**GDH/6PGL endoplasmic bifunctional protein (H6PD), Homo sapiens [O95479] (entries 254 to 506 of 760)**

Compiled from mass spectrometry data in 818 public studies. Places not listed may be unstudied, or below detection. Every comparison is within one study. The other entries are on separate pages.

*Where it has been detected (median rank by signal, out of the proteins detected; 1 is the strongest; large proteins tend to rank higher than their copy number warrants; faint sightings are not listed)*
* kidney cortex | rank 2300 of 6200 (1 study)
* SK-MEL-28 cells | rank 3000 of 11000 (1 study)
* enteroids | rank 2300 of 6300 (1 study)
* HFFF-TERT fibroblasts (Homo sapiens with human cytomegalovirus) | rank 2500 of 7300 (1 study)
* soleus muscle | rank 2000 of 4700 (2 studies, 1400 to 2600)
* H1944 cells | rank 1500 of 2700 (1 study)
* sonicate fluid | rank 1500 of 2700 (1 study)
* meibomian gland carcinoma cells | rank 1800 of 3800 (1 study)
* gingival crevicular fluid (Homo sapiens with microbial community) | rank 1400 of 2500 (1 study)
* mammary xenograft tumor (Homo sapiens with Mus musculus) | rank 2600 of 8100 (1 study)
* proximal tubular epithelial cells | rank 2300 of 6400 (1 study)
* HFF-1 cells (Homo sapiens with Monkeypox virus) | rank 1600 of 3000 (1 study)
* type 2 skeletal muscle fibers | rank 1300 of 1900 (1 study)
* SNU-387 cells | rank 2300 of 6300 (2 studies, 1500 to 3200)
* carotid atherosclerotic plaque | rank 2000 of 4400 (1 study)
* bone marrow leukemic blasts | rank 1400 of 2200 (1 study)
* SK-N-SH cells | rank 1700 of 3300 (1 study)
* infrarenal aorta | rank 1400 of 2300 (1 study)
* femoral artery | rank 1800 of 3600 (1 study)
* right atrium | rank 2100 of 5200 (2 studies, 1900 to 2400)
* acute myeloid leukemia cells | rank 1900 of 4300 (1 study)
* N/TERT-1 keratinocytes | rank 2500 of 6900 (1 study)
* Caco-2 cells | rank 2500 of 6800 (3 studies, 2400 to 3700)
* HUVEC | rank 2600 of 7500 (4 studies, 1600 to 3400)
* colon organoids | rank 1700 of 3300 (1 study)
* organotypic epidermis | rank 2500 of 6700 (1 study)
* MRC-5 cells (Homo sapiens with Simian adenovirus Y25 with Severe acute respiratory syndrome coronavirus 2) | rank 2300 of 5900 (1 study)
* left ventricle | rank 2200 of 5000 (5 studies, 2000 to 2800)
* MDA-MB-231 cells | rank 2300 of 5800 (20 studies, middle half 1500 to 3000)
* NCH82 cells | rank 1500 of 2600 (1 study)
* colorectal tumor | rank 2200 of 5100 (4 studies, 1600 to 3000)
* placental villi (Homo sapiens with Zika virus) | rank 1700 of 3200 (1 study)
* LNCaP cells | rank 2400 of 6100 (6 studies, 1200 to 3100)
* cultured cancer cells | rank 2800 of 8300 (1 study)
* hTERT-BJ-5ta fibroblasts | rank 1500 of 2300 (1 study)
* 1BR3-hTERT cells | rank 2600 of 7400 (1 study)
* GAMG cells | rank 2500 of 7000 (2 studies, 1800 to 3300)
* EA.hy926 cells | rank 2700 of 7900 (2 studies, 2000 to 3400)
* cerebral organoids | rank 2500 of 6800 (5 studies, 760 to 3800)
* HFF-1 cells | rank 2100 of 4700 (4 studies, 1300 to 3200)
* IMR-90 cells | rank 2700 of 7500 (1 study)
* DAOY cells | rank 2400 of 5900 (2 studies, 1400 to 3400)
* tumor pericytes | rank 2300 of 5600 (1 study)
* LS180 cells | rank 3200 of 11000 (1 study)
* PSN1 cells | rank 2900 of 8900 (1 study)
* AC16 cells (Homo sapiens with Severe acute respiratory syndrome coronavirus 2) | rank 2100 of 4400 (1 study)
* oral squamous cell carcinoma | rank 2100 of 4600 (1 study)
* LGG275 astrocytoma cells | rank 2300 of 5300 (1 study)
* left ventricle myocardium | rank 1700 of 2800 (1 study)
* urinary bladder | rank 2100 of 4600 (1 study)
* BT-20 cells | rank 2800 of 8100 (1 study)
* LNCaP AI cells | rank 2600 of 6700 (1 study)
* rectal cancer | rank 2000 of 4000 (1 study)
* kidney | rank 2000 of 4200 (4 studies, 880 to 2300)
* RCC4 cells | rank 2500 of 6300 (1 study)
* iPSC-derived dopaminergic neurons | rank 3000 of 8800 (1 study)
* osteosarcoma cells | rank 2700 of 7100 (1 study)
* jejunal enterocytes | rank 2500 of 6200 (1 study)
* SK-N-SH cells (Homo sapiens with Severe acute respiratory syndrome coronavirus 2) | rank 2200 of 4600 (1 study)
* HFFF2 cells (Homo sapiens with Human betaherpesvirus 5) | rank 2600 of 6800 (1 study)
* SU.86.86 cells | rank 2800 of 7900 (1 study)
* dermal lymphatic endothelial cells | rank 2200 of 4600 (1 study)
* bone marrow stromal stem cells | rank 2000 of 3700 (1 study)
* T47D cells | rank 2500 of 5800 (2 studies, 1800 to 3200)
* nasal epithelium ALI culture (Homo sapiens with Severe acute respiratory syndrome coronavirus 2) | rank 2100 of 4300 (1 study)
* SCC-25 cells | rank 1900 of 3300 (1 study)
* thrombus | rank 1600 of 2300 (1 study)
* bone marrow mesenchymal progenitor cells | rank 1900 of 3500 (1 study)
* tonsil | rank 2000 of 3600 (2 studies, 1500 to 2500)
* teratoma | rank 1900 of 3400 (1 study)
* lymphoma cell lines | rank 3100 of 9100 (1 study)
* pancreatic cancer cell lines | rank 1900 of 3500 (1 study)
* colon | rank 2200 of 4400 (6 studies, 820 to 2600)
* MM.1S cells | rank 2800 of 7100 (2 studies, 940 to 4600)
* CD4+ T cells | rank 2900 of 7700 (2 studies, 2700 to 3100)
* epithelium overlying fibroblastic foci | rank 1700 of 2500 (1 study)
* kidney organoids | rank 2000 of 3800 (2 studies, 1800 to 2300)
* leukemic stem/progenitor cells | rank 2900 of 7800 (1 study)
* MIA PaCa-2 cells | rank 2600 of 6100 (8 studies, middle half 2100 to 3100)
* podocytes | rank 1600 of 2400 (1 study)
* iPSC-derived midbrain dopaminergic neurons | rank 2700 of 6800 (2 studies, 2100 to 3400)
* CD34+ bone marrow cells | rank 2100 of 4100 (1 study)
* medulloblastoma tumor | rank 3000 of 8300 (1 study)
* HepG2 cells | rank 2700 of 6400 (18 studies, middle half 2100 to 3400)
* cardiac microtissues | rank 1800 of 2800 (1 study)
* colorectal adenoma | rank 2400 of 5200 (2 studies, 2000 to 2800)
* medulloblastoma | rank 3000 of 7700 (2 studies, 2900 to 3000)
* placental villi | rank 1900 of 3200 (1 study)
* HCCLM3 cells | rank 2600 of 5800 (1 study)
* dermal microvascular endothelial cells | rank 2700 of 6500 (1 study)
* CD34+ hematopoietic stem/progenitor cells | rank 2900 of 7000 (1 study)
* RS4;11 cells | rank 2600 of 5800 (1 study)
* RC-K8 cells | rank 3000 of 7800 (1 study)
* myocardium | rank 1800 of 2800 (1 study)
* SK-N-SH cells (Homo sapiens with Japanese encephalitis virus) | rank 1900 of 3200 (1 study)
* interventricular septum | rank 2500 of 5400 (1 study)
* nasal epithelium ALI culture | rank 2300 of 4300 (1 study)
* cardiac fibroblasts | rank 2200 of 3900 (1 study)
* CD8+ T cells | rank 1900 of 2900 (1 study)
* mammary epithelial and breast cancer cell lines | rank 2300 of 4300 (1 study)
* SW1463 cells | rank 3200 of 8600 (1 study)
* luminal progenitor cells | rank 2700 of 5800 (1 study)
* glioblastoma cells | rank 3000 of 7200 (3 studies, 2400 to 3800)
* SK-N-SH cells (Homo sapiens with West Nile virus) | rank 2000 of 3200 (1 study)
* neural stem cells | rank 3200 of 8400 (2 studies, 3200 to 3300)
* CHLA-266 cells | rank 1900 of 2700 (1 study)
* NCI-H1568 cells | rank 3000 of 7200 (1 study)
* GSC456 glioblastoma stem cells | rank 3000 of 7000 (1 study)
* glioblastoma primary cells | rank 2000 of 3200 (1 study)
* OVCAR-3 cells | rank 3300 of 8700 (2 studies, 2200 to 4500)
* Jurkat cells | rank 3100 of 7500 (8 studies, middle half 2500 to 4300)
* Calu-3 cells (Homo sapiens with Severe acute respiratory syndrome coronavirus 2) | rank 3100 of 7400 (4 studies, 1200 to 4500)
* thymus | rank 2000 of 3100 (1 study)
* VL-17A cells | rank 2800 of 6100 (1 study)
* PANC-1 cells | rank 3200 of 7800 (3 studies, 3100 to 4000)
* TT cells | rank 3300 of 8100 (1 study)
* T2 cells | rank 2500 of 4700 (1 study)
* JJN-3 cells | rank 3300 of 8400 (1 study)
* brainstem organoids | rank 2000 of 3000 (1 study)
* HL-60 cells | rank 2700 of 5500 (2 studies, 2300 to 3100)
* H441 cells | rank 3200 of 7700 (2 studies, 3000 to 3400)
* iPSC-derived myoblasts | rank 2800 of 5700 (1 study)
* colon goblet cells | rank 3000 of 6800 (1 study)
* iPSC-derived cardiac cells | rank 3000 of 6800 (1 study)
* fibroblasts (Homo sapiens with human cytomegalovirus) | rank 3000 of 6600 (1 study)
* renal proximal tubular epithelial cells | rank 3200 of 7500 (1 study)
* cardiac organoids | rank 2700 of 5200 (2 studies, 2100 to 3200)
* OV231 cells | rank 3100 of 7200 (1 study)
* PEO1 cells | rank 3000 of 6300 (1 study)
* U937 cells | rank 2800 of 5800 (5 studies, 2500 to 3600)
* HT-1080 cells | rank 3400 of 8200 (3 studies, 2000 to 3400)
* mobilized peripheral blood CD34+ cells | rank 3400 of 8300 (1 study)
* NCI-H1975 cells | rank 3400 of 7900 (1 study)
* OCI-AML3 cells | rank 2700 of 5100 (2 studies, 2300 to 3100)
* renal proximal tubular epithelial cells (Homo sapiens with BK polyomavirus) | rank 3300 of 7500 (1 study)
* pancreatic islets | rank 2900 of 5800 (2 studies, 2200 to 3600)
* iPSC-derived astrocytes (Homo sapiens with JC polyomavirus) | rank 3300 of 7600 (1 study)
* MOLM-13 cells | rank 3400 of 7600 (2 studies, 2600 to 4100)
* LX-2 cells | rank 3300 of 7300 (2 studies, 2900 to 3700)
* NB4 cells | rank 2700 of 4900 (2 studies, 1800 to 3600)
* HPNE cells | rank 2700 of 4900 (1 study)
* iPSC-derived cardiomyocytes | rank 3100 of 6500 (3 studies, 2500 to 3500)
* brain organoids (Homo sapiens with Oropouche virus) | rank 2800 of 5200 (1 study)
* Merkel cell carcinoma xenograft tumor (Homo sapiens with Mus musculus) | rank 4000 of 11000 (1 study)
* memory T cells | rank 2900 of 5500 (1 study)
* neuroepithelial stem cells | rank 2200 of 3200 (1 study)
* high-grade glioma | rank 2700 of 4600 (1 study)
* SH-SY5Y cells | rank 3500 of 8000 (10 studies, middle half 3300 to 4100)
* Ewing sarcoma xenograft tumors (Homo sapiens with Mus musculus) | rank 2900 of 5600 (1 study)
* KM12C cells | rank 3200 of 6800 (1 study)
* OE19 cells | rank 2300 of 3200 (1 study)
* MDA-MB-468 cells | rank 3200 of 6700 (3 studies, 2800 to 3700)
* bone marrow plasma cells | rank 3100 of 5900 (1 study)
* LP-1 cells | rank 3600 of 8100 (1 study)
* MFM223 and MDA-MB-231 cells | rank 3300 of 6900 (1 study)
* sperm | rank 3300 of 6800 (2 studies, 2400 to 4200)
* telencephalic organoids | rank 3100 of 5900 (1 study)
* HK-2 cells | rank 2800 of 4600 (2 studies, 2500 to 3000)
* MM6 cells | rank 3100 of 5900 (1 study)
* ileum | rank 2400 of 3500 (1 study)
* KURAMOCHI cells | rank 2900 of 5100 (1 study)
* COR-L24 cells | rank 3800 of 8500 (1 study)
* HMy2.C1R cells | rank 3600 of 7700 (1 study)
* TEX cells | rank 3400 of 6800 (1 study)
* glioma stem cells | rank 3500 of 7000 (3 studies, 2500 to 3800)
* T-ALL cells | rank 3600 of 7500 (1 study)
* A431 cells | rank 3700 of 8000 (2 studies, 3700 to 3800)
* NCI-H660 cells | rank 4100 of 9500 (1 study)
* epidermis of skin equivalent | rank 2500 of 3700 (1 study)
* cancer cell lines | rank 3500 of 6900 (2 studies, 2500 to 4600)
* embryonic stem cells | rank 4100 of 9300 (2 studies, 4000 to 4200)
* coronary artery endothelial cells | rank 2900 of 4800 (1 study)
* HaCaT cells | rank 4000 of 9000 (2 studies, 3300 to 4800)
* Calu-3 cells | rank 3700 of 7400 (2 studies, 2800 to 4500)
* RH36 cells | rank 2800 of 4300 (1 study)
* Huh7 cells | rank 3700 of 7500 (8 studies, middle half 2700 to 4500)
* naive T cells | rank 3200 of 5400 (1 study)
* KBM-7 cells | rank 3800 of 7500 (1 study)
* kidney tubules | rank 3000 of 5000 (1 study)
* MCF10A cells | rank 3600 of 6800 (4 studies, 1800 to 4900)
* U1 cells (Homo sapiens with Human immunodeficiency virus 1) | rank 3500 of 6400 (1 study)
* bronchial epithelial cells (Homo sapiens with Severe acute respiratory syndrome coronavirus 2) | rank 3200 of 5400 (1 study)
* bronchial epithelial cells (Homo sapiens with Severe acute respiratory syndrome-related coronavirus) | rank 3200 of 5400 (1 study)
* intestinal epithelial cell monolayers | rank 3200 of 5500 (1 study)
* A375 cells | rank 3500 of 6200 (7 studies, 2500 to 5500)
* embryoid bodies | rank 3700 of 7200 (1 study)
* bronchial epithelial cells | rank 3200 of 5500 (1 study)
* Caco-2 cells (Homo sapiens with Severe acute respiratory syndrome coronavirus 2) | rank 3800 of 7400 (1 study)
* GP2d cells | rank 3600 of 6700 (1 study)
* MCF7 and T47D cells | rank 3800 of 7400 (1 study)
* HPAC cells | rank 3500 of 6100 (1 study)
* KGN cells | rank 3000 of 4600 (2 studies, 2700 to 3300)
* OECM-1 cells | rank 3600 of 6700 (1 study)
* PC-3 cells | rank 3800 of 7200 (4 studies, 1300 to 4100)
* A549 cells (Homo sapiens with Influenza A virus) | rank 4200 of 8800 (2 studies, 4200 to 4300)
* Huh7 cells (Homo sapiens with Severe acute respiratory syndrome coronavirus 2) | rank 3900 of 7600 (1 study)
* hTERT RPE-1 cells | rank 4000 of 7800 (2 studies, 3400 to 4600)
* skin organoid epidermis | rank 3800 of 7100 (1 study)
* CD4+ CAR-T cells | rank 3200 of 5100 (1 study)
* MD55A3 cells | rank 4000 of 7700 (1 study)
* WM239A cells | rank 3900 of 7200 (1 study)
* HT-29 cells | rank 4200 of 8300 (4 studies, 3900 to 4700)
* giant cell tumor of bone cells | rank 3900 of 7000 (1 study)
* A549-ACE2 cells (Homo sapiens with Severe acute respiratory syndrome coronavirus 2) | rank 3700 of 6300 (1 study)
* brain | rank 3700 of 6300 (1 study)
* A549-ACE2 cells | rank 3700 of 6300 (1 study)
* HEK293A cells | rank 3000 of 4400 (1 study)
* VCaP cells | rank 3900 of 7100 (1 study)
* T cells | rank 3300 of 5100 (1 study)
* aortic smooth muscle cells | rank 3400 of 5300 (1 study)
* anterior lens capsule | rank 3400 of 5500 (1 study)
* LM3 cells | rank 3400 of 5300 (1 study)
* DLD-1 cells | rank 4100 of 7800 (4 studies, 2500 to 5300)
* CD8+ CAR-T cells | rank 3700 of 6400 (1 study)
* QBI-293 cells | rank 3900 of 7000 (1 study)
* SK-OV-3 cells | rank 3300 of 4800 (1 study)
* CD4+CCR6+ T cells | rank 3400 of 5000 (1 study)
* SUM159PT cells | rank 3600 of 5800 (2 studies, 3500 to 3800)
* ME-1 cells | rank 3600 of 5800 (1 study)
* low-grade serous ovarian carcinoma cell lines | rank 3500 of 5500 (1 study)
* U2OS cells | rank 4200 of 7700 (6 studies, 3000 to 6200)
* Mono-Mac-6 cells | rank 3700 of 6000 (1 study)
* MV4-11 cells | rank 4100 of 7400 (3 studies, 3400 to 5500)
* THP-1 cells (Homo sapiens with Semliki Forest virus) | rank 3400 of 4900 (1 study)
* ovarian clear cell carcinoma cells | rank 3800 of 6100 (1 study)
* SW480 cells | rank 4200 of 7400 (6 studies, 2300 to 5100)
* OCI-Ly1 cells | rank 4300 of 7900 (1 study)
* double-positive cells | rank 3700 of 5800 (1 study)
* keratinocytes | rank 3400 of 4900 (1 study)
* AsPC-1 cells | rank 4000 of 6700 (1 study)
* 22Rv1 cells | rank 4200 of 7000 (2 studies, 3700 to 4600)
* NCI-H2030 cells | rank 3900 of 6200 (1 study)
* HAP1 cells | rank 4600 of 8600 (3 studies, 4100 to 6400)
* SK-MEL-2 cells | rank 4500 of 8000 (1 study)
* urothelial cells | rank 4300 of 7500 (1 study)
* MCF-7 cells | rank 4400 of 7600 (10 studies, middle half 2600 to 4900)
* U251 cells | rank 4100 of 6600 (2 studies, 2800 to 5500)
* A549 cells | rank 4400 of 7400 (13 studies, middle half 3800 to 4700)
* urothelial cells (Homo sapiens with BK polyomavirus) | rank 4400 of 7500 (1 study)
* HCT116 cells | rank 4600 of 8100 (8 studies, middle half 3800 to 5300)
* 1321N1 cells | rank 5400 of 11000 (1 study)
* pluripotent stem cells | rank 3900 of 5600 (1 study)
* TIG-3 cells | rank 4200 of 6700 (1 study)
* Ramos cells | rank 4300 of 6800 (1 study)
* A549-hACE2 cells | rank 4300 of 6700 (1 study)
* neurons | rank 4000 of 5800 (1 study)
* SW1990 cells | rank 4400 of 7000 (1 study)
* prostate cancer cells | rank 5200 of 9600 (1 study)
* NB1 cells | rank 4800 of 8300 (2 studies, 3300 to 6400)
* A549-hACE2 cells (Homo sapiens with Severe acute respiratory syndrome coronavirus 2) | rank 4400 of 6700 (1 study)
* LPS141 cells | rank 4900 of 8200 (1 study)
* KM12SM cells | rank 4500 of 6700 (1 study)
* 293T cells (Homo sapiens with Severe acute respiratory syndrome coronavirus 2) | rank 4800 of 7600 (1 study)